== Equus caballus IDH3B Isocitrate dehydrogenase ==

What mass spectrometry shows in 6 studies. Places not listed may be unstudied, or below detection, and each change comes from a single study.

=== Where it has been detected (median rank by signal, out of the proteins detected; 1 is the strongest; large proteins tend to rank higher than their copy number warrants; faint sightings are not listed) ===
- left ventricle — no. 97 of 3600 (2 studies, 83 to 110)
- right ventricle — no. 120 of 4600 (1 study)
- right atrium — no. 120 of 3900 (2 studies, 100 to 130)
- left atrium — no. 140 of 3100 (3 studies, 98 to 390)
- sperm — no. 100 of 180 (1 study)
- myofibroblasts — no. 1100 of 3200 (1 study)
- common digital extensor tendon — no. 2000 of 3800 (1 study)
- superficial digital flexor tendon — no. 2300 of 4600 (1 study)
- deep digital flexor tendon — no. 2200 of 3900 (1 study)